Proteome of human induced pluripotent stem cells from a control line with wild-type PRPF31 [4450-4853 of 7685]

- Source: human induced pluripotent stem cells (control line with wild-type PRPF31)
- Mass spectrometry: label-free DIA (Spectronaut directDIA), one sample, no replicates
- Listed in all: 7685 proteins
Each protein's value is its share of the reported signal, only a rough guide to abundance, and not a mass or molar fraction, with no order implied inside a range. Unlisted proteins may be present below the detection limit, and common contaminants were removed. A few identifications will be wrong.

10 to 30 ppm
- ACBD7
- ACTR5
- ADA
- AGPAT2
- AKAP13
- ALAD
- ALG3
- ALMS1
- ANKRD40
- ANKRD46
- ASF1A
- ASPM
- ATG3
- ATP2C1
- ATPAF2
- B4GAT1
- BABAM1
- BDH1
- BPHL
- C5orf22
- C6orf132
- CCDC88C
- CDC25C
- CDK5
- CDK5RAP1
- CENPC
- CENPU
- CEP97
- CLIP2
- CNOT6L
- COL18A1
- COMMD9
- COMT
- CPNE2
- CTU2
- CYBA
- DCP1B
- DENND4A
- DGUOK
- DHRS13
- DMAC2L
- DMXL1
- DNAJB14
- DNM1
- DSCC1
- DTWD1
- DYNC2H1
- EEF2K
- ELMO2
- EOGT
- EPN2
- FAM107B
- FAM117B
- FAM120B
- FBXO21
- FBXO7
- FOXK2
- FRYL
- FUCA1
- GCC1
- GK
- GLE1
- GOSR2
- GPATCH8
- GPN3
- HAGH
- HECTD3
- HELZ
- HIBADH
- HIC2
- HLA-B
- HLCS
- HTRA2
- IFITM2
- INPP5K
- INTS8
- ITPR3
- JMJD6
- KCTD14
- KMT2A
- LAMB2
- LCK
- LINGO1
- LLPH
- LRRC57
- LYRM4
- LYRM7
- MAPK8
- MARVELD3
- MCAM
- MED12
- MED22
- MED24
- METTL2B
- MGST3
- MLST8
- MNAT1
- MTERF3
- MTMR1
- MTMR12
- MTMR9
- MYO5A
- NAGA
- NAXE
- NCBP2AS2
- NDUFA12
- NEDD4
- NISCH
- NOTCH3
- NR2C2AP
- NSRP1
- NUP42
- OBI1
- OLFM2
- OPA3
- OSBPL11
- OSBPL5
- OTULIN
- PAGR1
- PALS1
- PANK3
- PCGF6
- PDK2
- PDLIM4
- PHKG2
- PLIN2
- PLOD2
- PPP1R21
- PPT2
- PSMG3
- PTGIS
- PTPRG
- RAB25
- RAB8B
- RAD51AP1
- RASA2
- RCHY1
- RFX1
- RHPN2
- RPP14
- RPP25L
- RPUSD4
- RTKN
- RUSF1
- SAMD1
- SDF2
- SELENON
- SEMA4C
- SEPHS2
- SERPINB1
- SETX
- SFN
- SGF29
- SH3BGRL2
- SIN3B
- SKA1
- SNCG
- SNX15
- SORBS1
- SP3
- SPG21
- SPG7
- SPRY4
- STAT2
- SVIL
- SYP
- SYT6
- TAF2
- TAF6
- TASOR2
- TDRKH
- TEAD1
- THG1L
- TIMM10B
- TJAP1
- TLE5
- TLK2
- TMEM223
- TMEM237
- TPP1
- TRAFD1
- TRIM56
- TRIT1
- TRMT61A
- TSEN34
- TSTD1
- TUT4
- UBE3D
- UBR1
- UNC119
- UNC13B
- USP19
- UXT
- VIL1
- VPS11
- WASF1
- WNK3
- WRNIP1
- YIF1A
- YIPF1
- ZC4H2
- ZNF106
- ZNF48

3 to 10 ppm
- ACOT8
- ADAT3
- AFG2B
- AKAP9
- ALDH5A1
- ANKS1A
- ANXA4
- ARHGAP21
- ARK2N
- ATAD2B
- ATG101
- ATM
- BET1
- BLOC1S1
- BLTP1
- C19orf25
- C1orf52
- C8orf82
- CACNA2D1
- CARS2
- CCDC97
- CDK18
- CEP85
- CEP95
- CETN3
- CLIP1
- COL14A1
- COX11
- COX18
- CRIPTO/CRIPTO3
- CUEDC2
- CXXC5
- CYP27A1
- DCAF11
- DDR1
- DERA
- DGCR8
- DHDDS
- DHRS1
- DHX35
- DNAJC21
- DSN1
- DYSF
- ECHDC3
- EHD2
- ELP6
- EML1
- FAM111B
- FAM120C
- FAM32A
- FBXL12
- FBXL19
- FXYD6
- GAMT
- GNAQ
- GOLGA7
- GPALPP1
- GPC6
- GPN1
- GRB7
- GRN
- GSE1
- GTPBP6
- GTSE1
- H3-7
- HIRA
- HLA-C
- HMCES
- HMGXB4
- HOOK1
- HSBP1
- HSPA4L
- IGF1R
- INF2
- IQSEC1
- KBTBD6
- KCTD12
- KDM4B
- KIFAP3
- LGALSL
- LRRC41
- LRRFIP1
- MAN1B1
- MAP2
- MAPK9
- MASTL
- MBIP
- MDK
- MDP1
- METTL14
- METTL17
- MGRN1
- MKLN1
- MRPL16
- MRPL20
- MRPL35
- MRPS18C
- MRS2
- MTARC2
- MTG1
- N4BP1
- NAB1
- NADSYN1
- NDUFAF1
- NECAP1
- NEMP1
- NEXN
- NFKB2
- NKIRAS2
- NOTCH2
- NRBF2
- NTHL1
- NUB1
- ORMDL3
- OS9
- OSTM1
- OTULINL
- PACC1
- PANK2
- PARP2
- PASK
- PCNX3
- PDCD2
- PDF
- PDPK1
- PDZD4
- PGS1
- PHF10
- PHF14
- PLCXD1
- PLD2
- POP5
- PPFIBP1
- PPFIBP2
- PPP4R3B
- PRKAA1
- PRKCB
- PRXL2B
- PTGFRN
- RAB11A
- RAB27A
- RABEP1
- RABGGTA
- RABL2A/RABL2B
- RBMXL1
- RECQL5
- RIC8B
- RICTOR
- RNF113A
- RNF7
- RPAIN
- RPL26L1
- SAC3D1
- SACS
- SCRN2
- SDHAF4
- SEL1L
- SELENOF
- SFXN5
- SLC12A7
- SLC25A15
- SLC30A9
- SLC37A4
- SLMAP
- SMYD3
- SPECC1
- SRCAP
- STK38
- STX16
- STX17
- SZRD1
- TASOR
- TAX1BP3
- TBC1D22A
- TBC1D5
- TCEAL5
- TCF12
- TDRD3
- TEAD4
- TENT4B
- TM9SF1
- TMEM115
- TMEM160
- TMEM41B
- TNFRSF10B
- TNFRSF8
- TONSL
- TOR1B
- TOX3
- TRAPPC9
- TSEN2
- TTC9
- TUT1
- UBN2
- USP32
- VMA12
- WASH3P/WASH2P
- ZBTB9
- ZNF24
- ZNF318
- ZNF384